**Ribosome-recycling factor (frr) in Zymomonas mobilis**

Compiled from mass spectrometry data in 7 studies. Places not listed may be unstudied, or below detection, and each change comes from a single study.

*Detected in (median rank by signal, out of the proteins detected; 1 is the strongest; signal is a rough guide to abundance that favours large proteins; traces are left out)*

cultured cells: no. 180 of 1500 (7 studies, 150 to 320)

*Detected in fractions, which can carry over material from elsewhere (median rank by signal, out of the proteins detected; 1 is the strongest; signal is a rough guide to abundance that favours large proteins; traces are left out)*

cultured cells, culture medium: no. 160 of 1200 (1 study)

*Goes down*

cellobiose-adapted growth vs glucose growth [extracellular fraction (culture supernatant) of Zymomonas mobilis ZM4 expressing Caulobacter crescentus glycosyl hydrolase GH3]: 1.6x (n=3)